AHCY Adenosylhomocysteinase, Gallus gallus

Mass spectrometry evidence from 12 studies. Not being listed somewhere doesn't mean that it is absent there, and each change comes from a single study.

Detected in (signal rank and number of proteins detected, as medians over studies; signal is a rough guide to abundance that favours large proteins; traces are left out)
DT40 cells — no. 96 of 5100 (2 studies, 80 to 110)
skeletal muscle — no. 55 of 1000 (1 study)
liver — no. 120 of 3300 (2 studies)
midbrain — no. 220 of 5800 (1 study)
chondrogenic micromass culture — no. 260 of 5900 (1 study)
breast muscle — no. 180 of 1300 (1 study)
brain — no. 400 of 6300 (1 study)
bursa of Fabricius (Gallus gallus with Reticuloendotheliosis virus) — no. 810 of 5600 (1 study)
embryonic fibroblasts — no. 640 of 2300 (1 study)

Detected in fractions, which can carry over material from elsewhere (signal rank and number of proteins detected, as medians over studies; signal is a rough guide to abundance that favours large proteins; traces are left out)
DT40 cells, chromatin — no. 62 of 4200 (1 study)
pectoralis major muscle, sarcoplasmic reticulum — no. 420 of 1700 (1 study)

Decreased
blood plasma of Ross 308 broiler chickens | resilient vs susceptible birds, 48 h after H7N1 HPAIV infection | quantified only in susceptible 48 h (n=2)